Bpnt2 (Golgi-resident adenosine 3',5'-bisphosphate 3'-phosphatase), Rattus norvegicus

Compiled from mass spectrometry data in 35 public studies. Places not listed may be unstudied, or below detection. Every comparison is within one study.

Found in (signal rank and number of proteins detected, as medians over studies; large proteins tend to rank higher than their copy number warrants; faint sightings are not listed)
- prostate: #800 of 3900 (1 study)
- INS-1E cells: #1300 of 6300 (2 studies, 1000 to 1600)
- Sertoli cells: #1200 of 4400 (1 study)
- RCS cells: #1200 of 3400 (1 study)
- submandibular gland: #1500 of 4700 (1 study)
- oligodendrocyte precursor cells: #1300 of 3400 (1 study)
- cardiomyocytes: #1700 of 4700 (2 studies, 1500 to 1800)
- INS-1 832/13 cells: #1400 of 3200 (1 study)
- INS-1 cells: #1900 of 5000 (1 study)
- bone marrow mesenchymal stromal cells: #2400 of 7300 (1 study)
- atrial cardiomyocytes: #1900 of 4400 (1 study)
- cultured neuronal cells: #2400 of 6300 (1 study)
- neurointermediate lobe of pituitary: #2700 of 7400 (2 studies, 2500 to 2900)
- spermatids: #2100 of 4200 (1 study)
- cortical neurons: #2200 of 4700 (1 study)
- spermatocytes: #2100 of 4300 (1 study)
- ovary: #1600 of 2300 (1 study)
- kidney tubules: #2700 of 5900 (1 study)
- liver: #2300 of 4100 (2 studies, 2100 to 2500)
- hippocampus: #3300 of 8500 (2 studies, 2600 to 4000)
- cardiac fibroblasts: #1900 of 2800 (1 study)
- heart: #2900 of 5500 (2 studies, 2800 to 2900)
- lateral septum: #2500 of 3800 (1 study)
- glomerulus: #3200 of 6200 (1 study)
- spinal cord: #3300 of 6200 (3 studies, 2000 to 4800)
- heart primordium: #4200 of 7200 (1 study)
- frontal cortex: #4100 of 6700 (1 study)
- primitive heart tube: #4300 of 7100 (1 study)

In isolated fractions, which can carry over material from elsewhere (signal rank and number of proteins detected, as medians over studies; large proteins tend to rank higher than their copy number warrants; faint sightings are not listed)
- L6 myoblasts, membranes: #390 of 6200 (1 study)
- INS-1E cells, membranes: #710 of 9300 (1 study)
- INS-1E cells, nucleus: #2000 of 9300 (1 study)

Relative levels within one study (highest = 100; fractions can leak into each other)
- fractions of INS-1E cells: membranes 100, whole 66, nucleus 30, cytoplasm 3

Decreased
- membrane-enriched fraction of rat L6 myoblast cell line differentiated into myotubes; 3 days of differentiation vs undifferentiated myoblasts: 1.5-fold (n=3)
- membrane-enriched fraction of rat L6 myoblast cell line differentiated into myotubes; 7-day myotubes vs undifferentiated myoblasts: 2.4-fold (n=3)
- lungs of neonatal rats; bronchopulmonary dysplasia model with vehicle vs sham: quantified only in Sham (n=6)

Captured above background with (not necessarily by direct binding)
- streptavidin pull-downs of pacSph-labelled sphingolipid-protein complexes from Sgpl1-knockout rat Ins1E cells; UV crosslinking vs no UV, after pacSph labelling: 7.3-fold (n=4, technical repeats)

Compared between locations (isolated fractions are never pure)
- Rattus norvegicus INS-1E cells; cytoplasm vs total lysate: 24-fold lower (n=3)
- Rattus norvegicus INS-1E cells; nucleus vs total lysate: 2.3-fold lower (n=3)